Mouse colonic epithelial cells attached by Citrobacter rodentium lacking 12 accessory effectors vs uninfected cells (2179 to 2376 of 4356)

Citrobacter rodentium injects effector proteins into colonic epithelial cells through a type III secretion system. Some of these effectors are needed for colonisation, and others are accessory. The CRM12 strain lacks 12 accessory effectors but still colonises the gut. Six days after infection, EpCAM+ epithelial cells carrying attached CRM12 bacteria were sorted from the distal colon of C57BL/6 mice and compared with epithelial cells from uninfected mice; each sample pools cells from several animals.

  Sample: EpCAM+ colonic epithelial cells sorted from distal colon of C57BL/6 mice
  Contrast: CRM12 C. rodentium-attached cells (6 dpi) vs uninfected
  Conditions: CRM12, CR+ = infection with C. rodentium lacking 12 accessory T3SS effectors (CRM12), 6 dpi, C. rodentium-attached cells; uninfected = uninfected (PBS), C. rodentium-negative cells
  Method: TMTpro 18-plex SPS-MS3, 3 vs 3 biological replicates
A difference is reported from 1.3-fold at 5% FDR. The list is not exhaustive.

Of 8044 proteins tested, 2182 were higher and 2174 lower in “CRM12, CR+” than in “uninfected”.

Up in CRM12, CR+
  Retinaldehyde dehydrogenase 3 (Aldh1a3) [Q9JHW9] [2.1x, 3/3 agree]
  Refilin-B (Rflnb) [Q5SVD0] [2.1x, 3/3 agree]
  Liprin-beta-1 (Ppfibp1) [Q8C8U0] [2.1x, 3/3 agree]
  Nucleolar RNA helicase 2 (Ddx21) [Q9JIK5] [2.1x, 3/3 agree]
  Tubulointerstitial nephritis antigen-like (Tinagl1) [Q99JR5] [2.1x, 3/3 agree]
  Stomatin (Stom) [P54116] [2.1x, 3/3 agree]
  GntR-family transcriptional regulator (ROD_14871) [D2TIC4] from Citrobacter rodentium [2.1x, 3/3 agree]
  Cadherin EGF LAG seven-pass G-type receptor 1 (Celsr1) [O35161] [2.1x, 3/3 agree]
  Periodic tryptophan protein 2 homolog (Pwp2) [Q8BU03] [2.1x, 3/3 agree]
  Neutral metalloproteinase (prt1) [D2TTD5] from Citrobacter rodentium [2.1x, 3/3 agree]
  Fibronectin type-III domain-containing protein 3A (Fndc3a) [Q8BX90] [2.1x, 3/3 agree]
  Uridine-cytidine kinase 2 (Uck2) [Q99PM9] [2.1x, 3/3 agree]
  Prostatic acid phosphatase (Acp3) [Q8CE08] [2.1x, 3/3 agree]
  Meteorin-like protein (Metrnl) [Q8VE43] [2.1x, 3/3 agree]
  tRNA-specific 2-thiouridylase MnmA (trmU) [D2TUD3] from Citrobacter rodentium [2x, 3/3 agree]
  FGFR1 oncogene partner 2 homolog (Fgfr1op2) [Q9CRA9] [2x, 3/3 agree]
  Notchless protein homolog 1 (Nle1) [Q8VEJ4] [2x, 3/3 agree]
  Chromosome-associated kinesin KIF4 (Kif4) [P33174] [2x, 3/3 agree]
  E3 ubiquitin ligase TRIM40 (Trim40) [Q3UWA4] [2x, 3/3 agree]
  RWD domain-containing protein 4 (Rwdd4) [Q9CPR1] [2x, 3/3 agree]
  DNA-directed RNA polymerase I subunit RPA49 (Polr1e) [Q8K202] [2x, 3/3 agree]
  RRP15-like protein (Rrp15) [Q9CYX7] [2x, 3/3 agree]
  Guanine nucleotide-binding protein-like 3 (Gnl3) [Q8CI11] [2x, 3/3 agree]
  rRNA methyltransferase 3, mitochondrial (Mrm3) [Q5ND52] [2x, 3/3 agree]
  DNA-directed RNA polymerase I subunit RPA1 (Polr1a) [O35134] [2x, 3/3 agree]
  KRR1 small subunit processome component homolog (Krr1) [Q8BGA5] [2x, 3/3 agree]
  Vesicle-associated membrane protein-associated protein A (Vapa) [Q9WV55] [2x, 3/3 agree]
  Fatty acyl-CoA reductase 2 (Far2) [Q7TNT2] [2x, 3/3 agree]
  Putative phosphatase (ROD_40291) [D2THW5] from Citrobacter rodentium [2x, 3/3 agree]
  Leukocyte surface antigen CD47 (Cd47) [Q61735] [2x, 3/3 agree]
  Signal peptide peptidase-like 2A (Sppl2a) [Q9JJF9] [2x, 3/3 agree]
  Guanine nucleotide-binding protein G(I)/G(S)/G(O) subunit gamma-5 (Gng5) [Q80SZ7] [2x, 3/3 agree]
  Sodium bicarbonate cotransporter 3 (Slc4a7) [Q8BTY2] [2x, 3/3 agree]
  Adenylate kinase 2, mitochondrial (Ak2) [Q9WTP6] [2x, 3/3 agree]
  Delta-1-pyrroline-5-carboxylate synthase (Aldh18a1) [Q9Z110] [2x, 3/3 agree]
  BEN domain-containing protein 3 (Bend3) [Q6PAL0] [2x, 3/3 agree]
  Phospholipid-transporting ATPase VB (Atp10b) [B1AWN4] [2x, 3/3 agree]
  Deoxynucleotidyltransferase terminal-interacting protein 2 (Dnttip2) [Q8R2M2] [2x, 3/3 agree]
  Protein LYRIC (Mtdh) [Q80WJ7] [2x, 3/3 agree]
  PIN2/TERF1-interacting telomerase inhibitor 1 (Pinx1) [Q9CZX5] [2x, 3/3 agree]
  NGFI-A-binding protein 1 (Nab1) [Q61122] [2x, 3/3 agree]
  Zinc finger and BTB domain-containing protein 7A (Zbtb7a) [O88939] [2x, 3/3 agree]
  tRNA pseudouridine synthase B (truB) [D2TQ08] from Citrobacter rodentium [2x, 3/3 agree]
  Something about silencing protein 10 (Utp3) [Q9JI13] [2x, 3/3 agree]
  WD repeat-containing protein 43 (Wdr43) [Q6ZQL4] [2x, 3/3 agree]
  BAR/IMD domain-containing adapter protein 2 (Baiap2) [Q8BKX1] [2x, 3/3 agree]
  Hydroxyacylglutathione hydrolase (gloB) [D2TIZ5] from Citrobacter rodentium [2x, 3/3 agree]
  Alkyldihydroxyacetonephosphate synthase, peroxisomal (Agps) [Q8C0I1] [2x, 3/3 agree]
  Serine/threonine-protein kinase PLK1 (Plk1) [Q07832] [2x, 3/3 agree]
  Ribosome biogenesis protein NSA2 homolog (Nsa2) [Q9CR47] [2x, 3/3 agree]
  U3 small nucleolar ribonucleoprotein protein IMP3 (Imp3) [Q921Y2] [2x, 3/3 agree]
  Peroxisome assembly protein 26 (Pex26) [Q8BGI5] [2x, 3/3 agree]
  2-C-methyl-D-erythritol 2,4-cyclodiphosphate synthase (ispF) [D2TLA7] from Citrobacter rodentium [2x, 3/3 agree]
  Selenoprotein K (Selenok) [Q9JLJ1] [2x, 3/3 agree]
  Transcription factor JunD (Jund) [P15066] [2x, 3/3 agree]
  pre-rRNA 2'-O-ribose RNA methyltransferase FTSJ3 (Ftsj3) [Q9DBE9] [2x, 3/3 agree]
  Protein RRP5 homolog (Pdcd11) [Q6NS46] [2x, 3/3 agree]
  G patch domain-containing protein 4 (Gpatch4) [Q3TFK5] [2x, 3/3 agree]
  Transcription regulator protein BACH1 (Bach1) [P97302] [2x, 3/3 agree]
  WD repeat-containing protein 75 (Wdr75) [Q3U821] [2x, 3/3 agree]
  Acyl-CoA 6-desaturase (Fads2) [Q9Z0R9] [2x, 3/3 agree]
  Polycomb protein SCMH1 (Scmh1) [Q8K214] [2x, 3/3 agree]
  Transmembrane protein 134 (Tmem134) [Q8R0J4] [2x, 3/3 agree]
  Ribosome biogenesis regulatory protein homolog (Rrs1) [Q9CYH6] [2x, 3/3 agree]
  Syntaxin-18 (Stx18) [Q8VDS8] [2x, 3/3 agree]
  Receptor expression-enhancing protein 5 (Reep5) [Q60870] [2x, 3/3 agree]
  Nucleolar complex protein 2 homolog (Noc2l) [Q9WV70] [2x, 3/3 agree]
  Structural maintenance of chromosomes protein 2 (Smc2) [Q8CG48] [2x, 3/3 agree]
  Long-chain-fatty-acid--CoA ligase 4 (Acsl4) [Q9QUJ7] [2x, 3/3 agree]
  Lipid transferase CIDEB (Cideb) [O70303] [2x, 3/3 agree]
  Microtubule-actin cross-linking factor 1, isoforms 1/2/3/4 (Macf1) [Q9QXZ0] [1.9x, 3/3 agree]
  Coiled-coil domain-containing protein 167 (Ccdc167) [Q9D162] [1.9x, 3/3 agree]
  Nucleotide exchange factor SIL1 (Sil1) [Q9EPK6] [1.9x, 3/3 agree]
  U3 small nucleolar ribonucleoprotein protein MPP10 (Mphosph10) [Q810V0] [1.9x, 3/3 agree]
  Src kinase-associated phosphoprotein 2 (Skap2) [Q3UND0] [1.9x, 3/3 agree]
  Alpha-1,4 glucan phosphorylase (glgP) [D2TLL2] from Citrobacter rodentium [1.9x, 3/3 agree]
  Glycerophosphoryl diester phosphodiesterase (glpQ) [D2TGZ0] from Citrobacter rodentium [1.9x, 3/3 agree]
  Heparan-sulfate 6-O-sulfotransferase 1 (Hs6st1) [Q9QYK5] [1.9x, 3/3 agree]
  Excitatory amino acid transporter 3 (Slc1a1) [P51906] [1.9x, 3/3 agree]
  Fe-S cluster assembly protein (sufA) [D2TGW6] from Citrobacter rodentium [1.9x, 3/3 agree]
  Sodium- and chloride-dependent glycine transporter 1 (Slc6a9) [P28571] [1.9x, 3/3 agree]
  Nitrogen regulatory protein p-II (glnB) [D2TU07] from Citrobacter rodentium [1.9x, 3/3 agree]
  Zinc metalloprotease (ecfE) [D2TI63] from Citrobacter rodentium [1.9x, 3/3 agree]
  Cytoplasmic protein (ROD_10631) [D2TT25] from Citrobacter rodentium [1.9x, 3/3 agree]
  Serine/threonine-protein kinase haspin (Haspin) [Q9Z0R0] [1.9x, 3/3 agree]
  Outer membrane pore protein E (phoE) [D2TJZ0] from Citrobacter rodentium [1.9x, 3/3 agree]
  Sp110 nuclear body protein (Sp110) [Q8BVK9] [1.9x, 3/3 agree]
  DDB1- and CUL4-associated factor 13 (Dcaf13) [Q6PAC3] [1.9x, 3/3 agree]
  Ribosome biogenesis protein BOP1 (Bop1) [P97452] [1.9x, 3/3 agree]
  Gasdermin-C4 (Gsdmc4) [Q3TR54] [1.9x, 3/3 agree]
  ATP-dependent RNA helicase DDX18 (Ddx18) [Q8K363] [1.9x, 3/3 agree]
  Acyl-CoA thioesterase II (tesB) [D2TLT0] from Citrobacter rodentium [1.9x, 3/3 agree]
  U3 small nucleolar RNA-associated protein 6 homolog (Utp6) [Q8VCY6] [1.9x, 3/3 agree]
  Nectin-4 (Nectin4) [Q8R007] [1.9x, 3/3 agree]
  Condensin complex subunit 1 (Ncapd2) [Q8K2Z4] [1.9x, 3/3 agree]
  COUP transcription factor 2 (Nr2f2) [P43135] [1.9x, 3/3 agree]
  WD repeat-containing protein 3 (Wdr3) [Q8BHB4] [1.9x, 3/3 agree]
  Nucleolar protein 6 (Nol6) [Q8R5K4] [1.9x, 3/3 agree]
  Delta(24)-sterol reductase (Dhcr24) [Q8VCH6] [1.9x, 3/3 agree]

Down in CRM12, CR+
  Dctpp1 [Q9QY93] [1.7x, 3/3 agree]
  Sepsecs [Q6P6M7] [1.7x, 3/3 agree]
  Dgkz [Q80UP3] [1.7x, 3/3 agree]
  Arfgef2 [A2A5R2] [1.7x, 3/3 agree]
  Cog3 [Q8CI04] [1.7x, 3/3 agree]
  Mier1 [Q5UAK0] [1.7x, 3/3 agree]
  Ralgapa2 [A3KGS3] [1.7x, 3/3 agree]
  Mpst [Q99J99] [1.7x, 3/3 agree]
  Tbcd [Q8BYA0] [1.7x, 3/3 agree]
  Slc12a6 [Q924N4] [1.7x, 3/3 agree]
  Mink1 [Q9JM52] [1.7x, 3/3 agree]
  Rnf214 [Q8BFU3] [1.7x, 3/3 agree]
  Nedd8 [P29595] [1.7x, 3/3 agree]
  Irak2 [Q8CFA1] [1.7x, 3/3 agree]
  Cog8 [Q9JJA2] [1.7x, 3/3 agree]
  Tars3 [Q8BLY2] [1.7x, 3/3 agree]
  Bloc1s1 [O55102] [1.7x, 3/3 agree]
  Tmem177 [Q8BPE4] [1.7x, 3/3 agree]
  Nrbp1 [Q99J45] [1.7x, 3/3 agree]
  Acsm3 [Q3UNX5] [1.7x, 3/3 agree]
  Hadh [Q61425] [1.7x, 3/3 agree]
  Stat3 [P42227] [1.7x, 3/3 agree]
  Tbc1d8b [A3KGB4] [1.7x, 3/3 agree]
  Mvk [Q9R008] [1.7x, 3/3 agree]
  Ethe1 [Q9DCM0] [1.7x, 3/3 agree]
  Chmp1b1 [Q99LU0] [1.7x, 3/3 agree]
  Rock2 [P70336] [1.6x, 3/3 agree]
  Mtch2 [Q791V5] [1.6x, 3/3 agree]
  Cnksr3 [Q8BMA3] [1.6x, 3/3 agree]
  As3mt [Q91WU5] [1.6x, 3/3 agree]
  Slc25a24 [Q8BMD8] [1.6x, 3/3 agree]
  Smg6 [P61406] [1.6x, 3/3 agree]
  Cobl [Q5NBX1] [1.6x, 3/3 agree]
  Mtnd1 [P03888] [1.6x, 3/3 agree]
  Glrx3 [Q9CQM9] [1.6x, 3/3 agree]
  Ppp4r1 [Q8K2V1] [1.6x, 3/3 agree]
  Asap2 [Q7SIG6] [1.6x, 3/3 agree]
  Hsd17b8 [P50171] [1.6x, 3/3 agree]
  Tbc1d9b [Q5SVR0] [1.6x, 3/3 agree]
  Rwdd2b [Q99M03] [1.6x, 3/3 agree]
  Ubl3 [Q9Z2M6] [1.6x, 3/3 agree]
  Mtarc2 [Q922Q1] [1.6x, 3/3 agree]
  Rufy2 [Q8R4C2] [1.6x, 3/3 agree]
  Ankrd40 [Q5SUE8] [1.6x, 3/3 agree]
  Fubp1 [Q91WJ8] [1.6x, 3/3 agree]
  Fkbp5 [Q64378] [1.6x, 3/3 agree]
  Gorab [Q8BRM2] [1.6x, 3/3 agree]
  Entpd5 [Q9WUZ9] [1.6x, 3/3 agree]
  Cask [O70589] [1.6x, 3/3 agree]
  Dop1b [Q3UHQ6] [1.6x, 3/3 agree]
  Cog1 [Q9Z160] [1.6x, 3/3 agree]
  Irak4 [Q8R4K2] [1.6x, 3/3 agree]
  Prkaa2 [Q8BRK8] [1.6x, 3/3 agree]
  Itpr2 [Q9Z329] [1.6x, 3/3 agree]
  Uba1 [Q02053] [1.6x, 3/3 agree]
  Araf [P04627] [1.6x, 3/3 agree]
  Gsk3a [Q2NL51] [1.6x, 3/3 agree]
  Stambp [Q9CQ26] [1.6x, 3/3 agree]
  Ndufa11 [Q9D8B4] [1.6x, 3/3 agree]
  Cog5 [Q8C0L8] [1.6x, 3/3 agree]
  Wdr7 [Q920I9] [1.6x, 3/3 agree]
  Rheb [Q921J2] [1.6x, 3/3 agree]
  Upf1 [Q9EPU0] [1.6x, 3/3 agree]
  Bcas1 [Q80YN3] [1.6x, 3/3 agree]
  Srp9 [P49962] [1.6x, 3/3 agree]
  Ctsh [P49935] [1.6x, 3/3 agree]
  Prxl2b [Q9DB60] [1.6x, 3/3 agree]
  Adprs [Q8CG72] [1.6x, 3/3 agree]
  Rnf123 [Q5XPI3] [1.6x, 3/3 agree]
  Stk25 [Q9Z2W1] [1.6x, 3/3 agree]
  Gyg1 [Q9R062] [1.6x, 3/3 agree]
  Capn1 [O35350] [1.6x, 3/3 agree]
  Rps6ka5 [Q8C050] [1.6x, 3/3 agree]
  Sugt1 [Q9CX34] [1.6x, 3/3 agree]
  Nceh1 [Q8BLF1] [1.6x, 3/3 agree]
  Sdc1 [P18828] [1.6x, 3/3 agree]
  Prcp [Q7TMR0] [1.6x, 3/3 agree]
  Aplf [Q9D842] [1.6x, 3/3 agree]
  Dync1h1 [Q9JHU4] [1.6x, 3/3 agree]
  Mtm1 [Q9Z2C5] [1.6x, 3/3 agree]
  Cachd1 [Q6PDJ1] [1.6x, 3/3 agree]
  Decr1 [Q9CQ62] [1.6x, 3/3 agree]
  Agpat5 [Q9D1E8] [1.6x, 3/3 agree]
  Pfdn1 [Q9CWM4] [1.6x, 3/3 agree]
  Atxn3 [Q9CVD2] [1.6x, 3/3 agree]
  Phactr4 [Q501J7] [1.6x, 3/3 agree]
  Dapk3 [O54784] [1.6x, 3/3 agree]
  Ptpn3 [A2ALK8] [1.6x, 3/3 agree]
  Ube3a [O08759] [1.6x, 3/3 agree]
  Mvb12a [Q78HU3] [1.6x, 3/3 agree]
  Tbc1d10a [P58802] [1.6x, 3/3 agree]
  Ubap2l [Q80X50] [1.6x, 3/3 agree]
  Dus3l [Q91XI1] [1.6x, 3/3 agree]
  Phkg2 [Q9DB30] [1.6x, 3/3 agree]
  Letmd1 [Q924L1] [1.6x, 3/3 agree]
  Pef1 [Q8BFY6] [1.6x, 3/3 agree]
  Nubp1 [Q9R060] [1.6x, 3/3 agree]
  Hnrnpab [Q99020] [1.6x, 3/3 agree]
  Eya3 [P97480] [1.6x, 3/3 agree]